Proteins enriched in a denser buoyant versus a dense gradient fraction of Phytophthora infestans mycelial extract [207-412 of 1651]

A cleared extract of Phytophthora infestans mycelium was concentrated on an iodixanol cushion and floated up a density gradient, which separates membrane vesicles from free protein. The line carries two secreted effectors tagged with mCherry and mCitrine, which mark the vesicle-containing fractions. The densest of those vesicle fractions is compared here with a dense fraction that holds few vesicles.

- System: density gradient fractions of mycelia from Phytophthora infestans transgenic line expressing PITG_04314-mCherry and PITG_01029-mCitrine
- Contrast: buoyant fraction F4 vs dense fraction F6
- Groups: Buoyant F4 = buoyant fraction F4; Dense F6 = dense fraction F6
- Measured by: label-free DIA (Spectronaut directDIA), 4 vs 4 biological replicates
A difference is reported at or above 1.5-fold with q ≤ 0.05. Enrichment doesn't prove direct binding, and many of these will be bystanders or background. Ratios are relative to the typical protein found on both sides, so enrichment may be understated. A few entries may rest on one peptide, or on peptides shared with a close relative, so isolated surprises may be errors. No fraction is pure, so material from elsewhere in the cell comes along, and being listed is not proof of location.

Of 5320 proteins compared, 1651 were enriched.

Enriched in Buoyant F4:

| Symbol | Accession | Name | Fold change |
| --- | --- | --- | --- |
| PITG_13344 | transcript=PITG_13344-t26_1 | Cytochrome Oxidase Biogenesis (Oxa1) Family | 29x |
| PITG_09290 | transcript=PITG_09290-t26_1 | conserved hypothetical protein | 29x |
| PITG_19768 | transcript=PITG_19768-t26_1 | conserved hypothetical protein | 29x |
| PITG_16318 | transcript=PITG_16318-t26_1 | transmembrane protein, putative | 29x |
| PITG_02427 | transcript=PITG_02427-t26_1 | conserved hypothetical protein | 29x |
| PITG_13717 | transcript=PITG_13717-t26_1 | transmembrane protein, putative | 29x |
| PITG_17945 | transcript=PITG_17945-t26_1 | chitinase, putative | 29x |
| PITG_06127 | transcript=PITG_06127-t26_1 | conserved hypothetical protein | 29x |
| PITG_12854 | transcript=PITG_12854-t26_1 | Mitochondrial Carrier (MC) Family | 29x |
| PITG_05502 | transcript=PITG_05502-t26_1 | calcineurin-like phosphoesterase, putative | 29x |
| PITG_04010 | transcript=PITG_04010-t26_1 | APS kinase/ATP sulfurlyase/pyrophosphatase fusion protein | 29x |
| PITG_10152 | transcript=PITG_10152-t26_1 | calcium-binding atopy-related autoantigen-like protein | 29x |
| PITG_12049 | transcript=PITG_12049-t26_1 | conserved hypothetical protein | 29x |
| PITG_01290 | transcript=PITG_01290-t26_1 | peptidyl-prolyl cis-trans isomerase C | 29x |
| PITG_22319 | transcript=PITG_22319-t26_1 | UDP-glucose 4-epimerase, putative | 29x |
| PITG_10763 | transcript=PITG_10763-t26_1 | lysocardiolipin acyltransferase, putative | 29x |
| PITG_18008 | transcript=PITG_18008-t26_1 | conserved hypothetical protein | 29x |
| PITG_18786 | transcript=PITG_18786-t26_1 | conserved hypothetical protein | 29x |
| PITG_12318 | transcript=PITG_12318-t26_1 | ATP-binding Cassette (ABC) Superfamily | 29x |
| PITG_15565 | transcript=PITG_15565-t26_1 | conserved hypothetical protein | 29x |
| PITG_04274 | transcript=PITG_04274-t26_1 | sulfatase-like protein | 28x |
| PITG_12578 | transcript=PITG_12578-t26_1 | acyl-CoA desaturase 1 | 28x |
| PITG_03784 | transcript=PITG_03784-t26_1 | conserved hypothetical protein | 28x |
| PITG_10939 | transcript=PITG_10939-t26_1 | conserved hypothetical protein | 28x |
| PITG_12121 | transcript=PITG_12121-t26_1 | uridine kinase | 28x |
| PITG_05437 | transcript=PITG_05437-t26_1 | Epi6-like protease inhibitor | 28x |
| PITG_06358 | transcript=PITG_06358-t26_1 | callose synthase, putative | 28x |
| PITG_08687 | transcript=PITG_08687-t26_1 | Mitochondrial Carrier (MC) Family | 28x |
| PITG_19857 | transcript=PITG_19857-t26_1 | conserved hypothetical protein | 28x |
| PITG_11071 | transcript=PITG_11071-t26_1 | conserved hypothetical protein | 28x |
| PITG_08032 | transcript=PITG_08032-t26_1 | P-type ATPase (P-ATPase) Superfamily | 28x |
| PITG_19772 | transcript=PITG_19772-t26_1 | hypothetical protein | 28x |
| PITG_09092 | transcript=PITG_09092-t26_1 | nucleoside diphosphate kinase, putative | 28x |
| PITG_06281 | transcript=PITG_06281-t26_1 | conserved hypothetical protein | 28x |
| PITG_05934 | transcript=PITG_05934-t26_1 | conserved hypothetical protein | 28x |
| PITG_03472 | transcript=PITG_03472-t26_1 | callose synthase, putative | 28x |
| PITG_14919 | transcript=PITG_14919-t26_1 | transmembrane protein, putative | 28x |
| PITG_07160 | transcript=PITG_07160-t26_1 | serine protease family S10, putative | 28x |
| PITG_00265 | transcript=PITG_00265-t26_1 | Mitochondrial Carrier (MC) Family | 28x |
| PITG_00656 | transcript=PITG_00656-t26_1 | conserved hypothetical protein | 28x |
| PITG_08183 | transcript=PITG_08183-t26_1 | conserved hypothetical protein | 28x |
| PITG_13043 | transcript=PITG_13043-t26_1 | conserved hypothetical protein | 27x |
| PITG_12692 | transcript=PITG_12692-t26_1 | conserved hypothetical protein | 27x |
| PITG_05759 | transcript=PITG_05759-t26_1 | conserved hypothetical protein | 27x |
| PITG_00442 | transcript=PITG_00442-t26_1 | cytochrome c/c1 heme lyase, putative | 27x |
| PITG_00588 | transcript=PITG_00588-t26_1 | cathepsin, cysteine protease family C01A, putative | 27x |
| PITG_09553 | transcript=PITG_09553-t26_1 | conserved hypothetical protein | 27x |
| PITG_08702 | transcript=PITG_08702-t26_1 | conserved hypothetical protein | 27x |
| PITG_00709 | transcript=PITG_00709-t26_1 | conserved hypothetical protein | 27x |
| PITG_01087 | transcript=PITG_01087-t26_1 | cell division protease ftsH | 27x |
| PITG_03058 | transcript=PITG_03058-t26_1 | cytochrome P450, putative | 27x |
| PITG_16127 | transcript=PITG_16127-t26_1 | conserved hypothetical protein | 27x |
| PITG_02000 | transcript=PITG_02000-t26_1 | long-chain-fatty-acid-CoA ligase, putative | 27x |
| PITG_17383 | transcript=PITG_17383-t26_1 | hsp70-like protein | 27x |
| PITG_12503 | transcript=PITG_12503-t26_1 | conserved hypothetical protein | 27x |
| PITG_01058 | transcript=PITG_01058-t26_1 | conserved hypothetical protein | 27x |
| PITG_08001 | transcript=PITG_08001-t26_1 | glucosylceramidase, putative | 26x |
| PITG_11703 | transcript=PITG_11703-t26_1 | lectin, putative | 26x |
| PITG_13575 | transcript=PITG_13575-t26_1 | ATP-binding Cassette (ABC) Superfamily | 26x |
| PITG_14561 | transcript=PITG_14561-t26_1 | Chloride Channel (ClC) Family | 26x |
| PITG_17041 | transcript=PITG_17041-t26_1 | cardiolipin synthetase, putative | 26x |
| PITG_08611 | transcript=PITG_08611-t26_1 | cell 5A endo-1,4-betaglucanase, putative | 26x |
| PITG_06864 | transcript=PITG_06864-t26_1 | cytosolic endo-beta-N-acetylglucosaminidase, putative | 26x |
| PITG_07948 | transcript=PITG_07948-t26_1 | choline dehydrogenase, putative | 26x |
| PITG_21602 | transcript=PITG_21602-t26_1 | pro-apoptotic serine protease nma111-like protein | 26x |
| PITG_07645 | transcript=PITG_07645-t26_1 | UDP-galactose translocator, putative | 26x |
| PITG_03575 | transcript=PITG_03575-t26_1 | anoctamin-like protein | 26x |
| PITG_16670 | transcript=PITG_16670-t26_1 | conserved hypothetical protein | 26x |
| PITG_17949 | transcript=PITG_17949-t26_1 | PNS1-like protein | 26x |
| PITG_21759 | transcript=PITG_21759-t26_1 | cytochrome P450, putative | 26x |
| PITG_15852 | transcript=PITG_15852-t26_1 | transmembrane protein, putative | 26x |
| PITG_01777 | transcript=PITG_01777-t26_1 | presenilin-like protein | 26x |
| PITG_19004 | transcript=PITG_19004-t26_1 | conserved hypothetical protein | 26x |
| PITG_06984 | transcript=PITG_06984-t26_1 | stromal cell-derived factor 2 precursor | 26x |
| PITG_06992 | transcript=PITG_06992-t26_1 | glucosidase 2 subunit beta, putative | 26x |
| PITG_08009 | transcript=PITG_08009-t26_1 | conserved hypothetical protein | 26x |
| PITG_10284 | transcript=PITG_10284-t26_1 | cellulose binding elicitor lectin (CBEL), putative | 26x |
| PITG_12684 | transcript=PITG_12684-t26_1 |  | 26x |
| PITG_14935 | transcript=PITG_14935-t26_1 | Mitochondrial Carrier (MC) Family | 26x |
| PITG_04078 | transcript=PITG_04078-t26_1 | Rab5 family GTPase, putative | 25x |
| PITG_05616 | transcript=PITG_05616-t26_1 | UDP-glucose 4-epimerase, putative | 25x |
| PITG_16984 | transcript=PITG_16984-t26_1 | cellulose synthase 4 | 25x |
| PITG_13939 | transcript=PITG_13939-t26_1 | conserved hypothetical protein | 25x |
| PITG_17663 | transcript=PITG_17663-t26_1 | conserved hypothetical protein | 25x |
| PITG_20081 | transcript=PITG_20081-t26_1 | conserved hypothetical protein | 25x |
| PITG_06867 | transcript=PITG_06867-t26_1 | conserved hypothetical protein | 25x |
| PITG_07965 | transcript=PITG_07965-t26_1 | conserved hypothetical protein | 25x |
| PITG_07926 | transcript=PITG_07926-t26_1 | glycoprotein-N-acetylgalactosamine 3-beta-galactosyltransferase, putative | 25x |
| PITG_13391 | transcript=PITG_13391-t26_1 | trans-acting enoyl reductase, putative | 25x |
| PITG_08874 | transcript=PITG_08874-t26_1 | conserved hypothetical protein | 25x |
| PITG_14888 | transcript=PITG_14888-t26_1 | conserved hypothetical protein | 25x |
| PITG_00324 | transcript=PITG_00324-t26_1 | neutral ceramidase, putative | 25x |
| PITG_07365 | transcript=PITG_07365-t26_1 | mannosyl-oligosaccharide alpha-1,2-mannosidase, putative | 25x |
| PITG_09449 | transcript=PITG_09449-t26_1 | SCO1 family protein | 25x |
| PITG_05929 | transcript=PITG_05929-t26_1 | conserved hypothetical protein | 25x |
| PITG_11704 | transcript=PITG_11704-t26_1 | lectin, putative | 25x |
| PITG_04505 | transcript=PITG_04505-t26_1 | transmembrane protein, putative | 25x |
| PITG_03658 | transcript=PITG_03658-t26_1 | phosphoglycerate mutase, putative | 25x |
| PITG_03740 | transcript=PITG_03740-t26_1 | P-type ATPase (P-ATPase) Superfamily | 25x |
| PITG_03877 | transcript=PITG_03877-t26_1 | conserved hypothetical protein | 25x |
| PITG_08127 | transcript=PITG_08127-t26_1 | hypothetical protein | 25x |
| PITG_08715 | transcript=PITG_08715-t26_1 | conserved hypothetical protein | 25x |
| PITG_07455 | transcript=PITG_07455-t26_1 | P-type ATPase (P-ATPase) Superfamily | 25x |
| PITG_03703 | transcript=PITG_03703-t26_1 | conserved hypothetical protein | 25x |
| PITG_21186 | transcript=PITG_21186-t26_1 | conserved hypothetical protein | 25x |
| PITG_13407 | transcript=PITG_13407-t26_1 | serine protease family S33, putative | 25x |
| PITG_07284 | transcript=PITG_07284-t26_1 | SEC14 cytosolic factor, putative | 25x |
| PITG_02103 | transcript=PITG_02103-t26_1 | glycoside hydrolase, putative | 24x |
| PITG_01138 | transcript=PITG_01138-t26_1 | beta-galactosidase, putative | 24x |
| PITG_02521 | transcript=PITG_02521-t26_1 | conserved hypothetical protein | 24x |
| PITG_05660 | transcript=PITG_05660-t26_1 | putative GPI-anchored serine rich tenascin-like glycoprotein | 24x |
| PITG_15846 | transcript=PITG_15846-t26_1 | conserved hypothetical protein | 24x |
| PITG_06647 | transcript=PITG_06647-t26_1 | conserved hypothetical protein | 24x |
| PITG_16061 | transcript=PITG_16061-t26_1 | sodium/potassium-transporting ATPase subunit alpha, putative | 24x |
| PITG_20251 | transcript=PITG_20251-t26_1 | Sulfate Permease (SulP) Family | 24x |
| PITG_10004 | transcript=PITG_10004-t26_1 | selenoprotein W-related family, putative | 24x |
| PITG_16211 | transcript=PITG_16211-t26_1 | conserved hypothetical protein | 24x |
| PITG_11225 | transcript=PITG_11225-t26_1 | P-type ATPase (P-ATPase) Superfamily | 24x |
| PITG_06015 | transcript=PITG_06015-t26_1 | glucokinase, putative | 24x |
| PITG_13635 | transcript=PITG_13635-t26_1 | choline transporter-like protein | 24x |
| PITG_07233 | transcript=PITG_07233-t26_1 | GPI inositol-deacylase, putative | 24x |
| PITG_02533 | transcript=PITG_02533-t26_1 | conserved hypothetical protein | 24x |
| PITG_19659 | transcript=PITG_19659-t26_1 | ATP-binding Cassette (ABC) Superfamily | 24x |
| PITG_14981 | transcript=PITG_14981-t26_1 | conserved hypothetical protein | 24x |
| PITG_03887 | transcript=PITG_03887-t26_1 | conserved hypothetical protein | 24x |
| PITG_21336 | transcript=PITG_21336-t26_1 | patatin like protein | 24x |
| PITG_06385 | transcript=PITG_06385-t26_1 | conserved hypothetical protein | 24x |
| PITG_18004 | transcript=PITG_18004-t26_1 | conserved hypothetical protein | 24x |
| PITG_20383 | transcript=PITG_20383-t26_1 | conserved hypothetical protein | 24x |
| PITG_05610 | transcript=PITG_05610-t26_1 | conserved hypothetical protein | 24x |
| PITG_05282 | transcript=PITG_05282-t26_1 | phosphatidylinositol-4-phosphate-5-kinase (PIPK-D1/GPCR-PIPK) | 24x |
| PITG_04610 | transcript=PITG_04610-t26_1 | dolichyl-diphosphooligosaccharide-protein glycosyltransferase subunit, putative | 23x |
| PITG_02208 | transcript=PITG_02208-t26_1 | conserved hypothetical protein | 23x |
| PITG_06766 | transcript=PITG_06766-t26_1 | conserved hypothetical protein | 23x |
| PITG_11701 | transcript=PITG_11701-t26_1 | CLPTM1-like membrane protein, putative | 23x |
| PITG_14750 | transcript=PITG_14750-t26_1 | conserved hypothetical protein | 23x |
| PITG_05840 | transcript=PITG_05840-t26_1 | cytochrome b-c1 complex subunit Rieske, putative | 23x |
| PITG_13625 | transcript=PITG_13625-t26_1 | conserved hypothetical protein | 23x |
| PITG_01855 | transcript=PITG_01855-t26_1 | mannosyl-oligosaccharide alpha-1,2-mannosidase, putative | 23x |
| PITG_15609 | transcript=PITG_15609-t26_1 | conserved hypothetical protein | 23x |
| PITG_17495 | transcript=PITG_17495-t26_1 | protein kinase, putative | 23x |
| PITG_05992 | transcript=PITG_05992-t26_1 | tetrapyrrole (Corrin/Porphyrin) Methylase, putative | 23x |
| PITG_13003 | transcript=PITG_13003-t26_1 | glucose transporter, putative | 23x |
| PITG_16464 | transcript=PITG_16464-t26_1 | Sulfate Permease (SulP) Family | 23x |
| PITG_17026 | transcript=PITG_17026-t26_1 | palmitoyltransferase, putative | 23x |
| PITG_07279 | transcript=PITG_07279-t26_1 | transmembrane protein, putative | 23x |
| PITG_14592 | transcript=PITG_14592-t26_1 | hypothetical protein | 23x |
| PITG_15660 | transcript=PITG_15660-t26_1 | mitochondrial carnitine/acylcarnitine carrier protein, putative | 23x |
| PITG_12309 | transcript=PITG_12309-t26_1 | conserved hypothetical protein | 23x |
| PITG_00291 | transcript=PITG_00291-t26_1 | scavenger mRNA-decapping enzyme DcpS, putative | 23x |
| PITG_01398 | transcript=PITG_01398-t26_1 | beta-glucosidase, putative | 23x |
| PITG_09342 | transcript=PITG_09342-t26_1 | Major Facilitator Superfamily (MFS) | 23x |
| PITG_11895 | transcript=PITG_11895-t26_1 | conserved hypothetical protein | 23x |
| PITG_07851 | transcript=PITG_07851-t26_1 | protein kinase | 23x |
| PITG_01605 | transcript=PITG_01605-t26_1 | serine palmitoyltransferase, putative | 23x |
| PITG_03841 | transcript=PITG_03841-t26_1 | endomembrane protein 70-like protein, putative | 23x |
| PITG_03901 | transcript=PITG_03901-t26_1 | serine/threonine protein kinase | 23x |
| PITG_05079 | transcript=PITG_05079-t26_1 | glycosyltransferase | 23x |
| PITG_05112 | transcript=PITG_05112-t26_1 | protein kinase, putative | 23x |
| PITG_13775 | transcript=PITG_13775-t26_1 | phosphatidylinositol kinase (PIK-J) | 23x |
| PITG_10053 | transcript=PITG_10053-t26_1 | conserved hypothetical protein | 23x |
| PITG_02783 | transcript=PITG_02783-t26_1 | multiple inositol polyphosphate phosphatase 1, putative | 23x |
| PITG_06910 | transcript=PITG_06910-t26_1 | Mitochondrial Carrier (MC) Family | 23x |
| PITG_04524 | transcript=PITG_04524-t26_1 | conserved hypothetical protein | 22x |
| PITG_03909 | transcript=PITG_03909-t26_1 | thioredoxin-like protein | 22x |
| PITG_03911 | transcript=PITG_03911-t26_1 | thioredoxin-like protein | 22x |
| PITG_13250 | transcript=PITG_13250-t26_1 | Mitochondrial Protein Translocase (MPT) Family | 22x |
| PITG_05609 | transcript=PITG_05609-t26_1 | conserved hypothetical protein | 22x |
| PITG_20799 | transcript=PITG_20799-t26_1 | conserved hypothetical protein | 22x |
| PITG_10462 | transcript=PITG_10462-t26_1 | conserved hypothetical protein | 22x |
| PITG_10027 | transcript=PITG_10027-t26_1 | alpha-N-acetylglucosaminidase (NAGLU), putative | 22x |
| PITG_08469 | transcript=PITG_08469-t26_1 | conserved hypothetical protein | 22x |
| PITG_03272 | transcript=PITG_03272-t26_1 | conserved hypothetical protein | 22x |
| PITG_02812 | transcript=PITG_02812-t26_1 | type I inositol-3,4-bisphosphate 4-phosphatase, putative | 22x |
| PITG_10663 | transcript=PITG_10663-t26_1 | Multidrug/Oligosaccharidyl-lipid/Polysaccharide (MOP) Flippase Superfamily | 22x |
| PITG_09434 | transcript=PITG_09434-t26_1 | conserved hypothetical protein | 22x |
| PITG_00744 | transcript=PITG_00744-t26_1 | conserved hypothetical protein | 22x |
| PITG_06428 | transcript=PITG_06428-t26_1 | callose synthase, putative | 22x |
| PITG_09436 | transcript=PITG_09436-t26_1 | conserved hypothetical protein | 22x |
| PITG_09547 | transcript=PITG_09547-t26_1 | conserved hypothetical protein | 22x |
| PITG_18055 | transcript=PITG_18055-t26_1 | mitochondrial inner membrane protease ATP23 | 22x |
| PITG_13289 | transcript=PITG_13289-t26_1 | thioredoxin-like protein | 22x |
| PITG_14712 | transcript=PITG_14712-t26_1 | cell division protease ftsH | 22x |
| PITG_08609 | transcript=PITG_08609-t26_1 | endomembrane protein 70-like protein, putative | 21x |
| PITG_01964 | transcript=PITG_01964-t26_1 | conserved hypothetical protein | 21x |
| PITG_10455 | transcript=PITG_10455-t26_1 | conserved hypothetical protein | 21x |
| PITG_03478 | transcript=PITG_03478-t26_1 | conserved hypothetical protein | 21x |
| PITG_16366 | transcript=PITG_16366-t26_1 | conserved hypothetical protein | 21x |
| PITG_01580 | transcript=PITG_01580-t26_1 | conserved hypothetical protein | 21x |
| PITG_01809 | transcript=PITG_01809-t26_1 | conserved hypothetical protein | 21x |
| PITG_17594 | transcript=PITG_17594-t26_1 | conserved hypothetical protein | 21x |
| PITG_07297 | transcript=PITG_07297-t26_1 | conserved hypothetical protein | 21x |
| PITG_08532 | transcript=PITG_08532-t26_1 | Drug/Metabolite Transporter (DMT) Superfamily | 21x |
| PITG_03160 | transcript=PITG_03160-t26_1 | ubiquitin family protein, putative | 21x |
| PITG_16432 | transcript=PITG_16432-t26_1 | conserved hypothetical protein | 21x |
| PITG_11271 | transcript=PITG_11271-t26_1 | conserved hypothetical protein | 21x |
| PITG_04568 | transcript=PITG_04568-t26_1 | protein kinase | 21x |
| PITG_13005 | transcript=PITG_13005-t26_1 | solute carrier family 2, facilitated glucose transporter, putative | 21x |
| PITG_06852 | transcript=PITG_06852-t26_1 | ATP-binding Cassette (ABC) Superfamily | 21x |
| PITG_03376 | transcript=PITG_03376-t26_1 | endomembrane protein 70-like protein, putative | 21x |
| PITG_17049 | transcript=PITG_17049-t26_1 | ATP-binding Cassette (ABC) Superfamily | 21x |
| PITG_08018 | transcript=PITG_08018-t26_1 | conserved hypothetical protein | 21x |
| PITG_03033 | transcript=PITG_03033-t26_1 | conserved hypothetical protein | 21x |
| PITG_00299 | transcript=PITG_00299-t26_1 | alpha-1,3-mannosyltransferase, putative | 21x |
| PITG_10980 | transcript=PITG_10980-t26_1 | phosphatidylinositol-4-phosphate-5-kinase (Pi-PIPK-D2) | 21x |
| PITG_13112 | transcript=PITG_13112-t26_1 | conserved hypothetical protein | 21x |